# bonsai (Small ribosomal subunit protein uS15m), Drosophila melanogaster

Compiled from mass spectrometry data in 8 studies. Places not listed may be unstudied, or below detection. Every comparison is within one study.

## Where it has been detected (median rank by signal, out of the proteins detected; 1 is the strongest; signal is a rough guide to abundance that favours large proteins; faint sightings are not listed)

• flight muscle	rank 620 of 2200 (1 study)
• embryo	rank 840 of 1600 (1 study)
• whole body	rank 1800 of 4900 (2 studies, 1500 to 2100)
• larva	rank 2500 of 5100 (2 studies, 1900 to 3200)
• testis	rank 3100 of 5700 (1 study)
• prepupa	rank 4600 of 6900 (1 study)

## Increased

• whole third instar Drosophila melanogaster larvae | heterozygous atg2 mutation vs mtDNA mutator alone | 1.7× (n=4)

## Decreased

• dissected guts of adult female Drosophila melanogaster | P. entomophila infection (16 h) vs uninfected | 2.4× (n=5)
• whole third instar Drosophila melanogaster larvae | POLγ exonuclease-deficient mtDNA mutator vs tamas wild-type control | 2.1× (n=4)